Title: COX17 – Cytochrome c oxidase copper chaperone in Sus scrofa

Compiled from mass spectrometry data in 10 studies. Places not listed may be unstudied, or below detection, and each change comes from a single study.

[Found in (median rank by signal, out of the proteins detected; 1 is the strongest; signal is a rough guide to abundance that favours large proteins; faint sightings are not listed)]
- longissimus dorsi muscle [#500 of 5100 (1 study)]
- pancreatic ductal organoids [#750 of 8300 (1 study)]
- skeletal muscle [#230 of 780 (1 study)]
- liver [#700 of 5600 (1 study)]
- fermented sausage (Sus scrofa with Lactococcus lactis) [#480 of 1900 (1 study)]
- right atrium [#820 of 5200 (1 study)]
- right ventricle [#820 of 5000 (1 study)]
- left atrium [#870 of 5200 (1 study)]
- left ventricle [#1100 of 5000 (1 study)]
- glomerulus [#810 of 1400 (1 study)]
- cerebral cortex [#2000 of 4600 (1 study)]
- lung [#3100 of 6100 (1 study)]
- pancreas [#3500 of 6900 (1 study)]

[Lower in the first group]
- 6 months vs 0 months old, large-body Lijiang pigs, in longissimus dorsi muscle of large-body Lijiang pigs: 2.4-fold (n=3)